**Cationic metabolites in cecal contents of untreated C57BL/6 mice**

Cecal contents were collected from untreated, conventionally raised C57BL/6 mice on standard chow. The cecum holds a dense bacterial community that ferments leftovers from the small intestine, including amino acids. This page covers positively charged small molecules such as amino acids, amines and nucleosides.

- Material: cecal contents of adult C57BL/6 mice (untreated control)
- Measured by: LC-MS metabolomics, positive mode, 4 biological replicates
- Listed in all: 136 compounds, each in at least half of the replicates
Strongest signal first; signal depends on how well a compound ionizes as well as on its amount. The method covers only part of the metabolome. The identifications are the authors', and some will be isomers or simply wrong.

- Glycerol
- Glutamic acid
- Alanine
- 5-Aminopentanoic acid
- Taurine
- Lysine
- Aspartic acid
- Glycine
- Glutamine
- Proline
- Valine
- Threonine
- Leucine
- Tyrosine
- Arginine
- Asparagine
- Serine
- Thymidine
- Glycerophosphocholine
- Isoleucine
- Trimethylamine
- Choline
- 5-Hydroxyindoleacetic acid
- Histidine
- Phenylalanine
- Hypoxanthine
- beta-Alanine
- Putrescine
- Citrulline
- Sarcosine
- Methionine
- Ornithine
- gamma-Butyrobetaine
- Hydroxyproline
- Tryptophan
- Creatine
- Indole-3-acetaldehyde
- Guanine
- Inosine
- Uridine
- Xanthine
- Uracil
- N-Acetylglucosamine
- Spermidine
- N-Methylalanine
- Phosphorylcholine
- Nicotinamide
- Methionine sulfoxide
- Betaine aldehyde
- 1-Amino-2-propanol
- Glucosamine
- Ala-Ala
- GABA
- Pipecolic acid
- Homoserine
- NMN
- S-Adenosylmethionine
- Histamine
- 1,3-Diaminopropane
- Riboflavin
- 2-Aminoadipic acid
- Guanosine
- N1-Acetylspermidine
- Betaine
- Cadaverine
- 3-Aminoisobutyric acid
- ADMA
- Gly-Gly
- N6,N6,N6-Trimethyllysine
- N6-Acetyllysine
- N-Acetylornithine
- N-Acetylhistamine
- Hypotaurine
- Indole-3-ethanol
- Gly-Leu
- N-Acetylputrescine
- Adenine
- O-Acetylserine — found in 3 of 4
- 5'-Methylthioadenosine
- Argininosuccinic acid
- 6-Aminohexanoic acid
- Isoamylamine
- Serotonin
- Adenosine
- Indole-3-acetic acid — found in 2 of 4
- Pyridoxamine 5'-phosphate
- N1,N8-Diacetylspermidine
- 5-Hydroxylysine
- Phenethylamine
- 5-Methyl-2'-deoxycytidine
- 3-Methylhistidine
- 5-Aminolevulinic acid
- N-Methylglutamic acid
- Ectoine
- Tyramine
- Carnitine
- N-Acetylhistidine
- SDMA
- 7-Methylguanine
- alpha-Methylserine
- 1-Aminocyclopropanecarboxylic acid
- N8-Acetylspermidine
- 3-Amino-1,2-propanediol
- Deoxyguanosine
- Thiamine
- 1-Methylhistamine
- Proline betaine
- Dimethylglycine
- 4-Aminobenzoic acid
- 4-Guanidinobutanoic acid
- Imidazoleacetic acid
- N-Acetylvaline
- Agmatine
- Thiamine monophosphate — found in 3 of 4
- 2,4-Diaminobutyric acid
- Mannosamine — found in 2 of 4
- S-Adenosylhomocysteine
- N-Acetylglucosylamine — found in 2 of 4
- DOPA — found in 3 of 4
- Cystathionine — found in 2 of 4
- Carnosine
- Xanthosine — found in 2 of 4
- Acetylcholine
- 4-Hydroxymethylimidazole
- 4-Amino-3-hydroxybutyric acid — found in 3 of 4
- Pyridoxamine
- 2-Aminophenol
- Anserine
- N1,N12-Diacetylspermine
- 1-Methylnicotinamide
- 3-Hydroxyanthranilic acid — found in 2 of 4
- Guanidinosuccinic acid
- 5-Methylcytosine — found in 2 of 4
- Tryptamine — found in 3 of 4
- Pyridoxine — found in 2 of 4
- Spermine

Glycerol and glutamic acid lead, followed by other free amino acids. 5-Aminopentanoic acid, a bacterial fermentation product of lysine and proline, ranks fourth.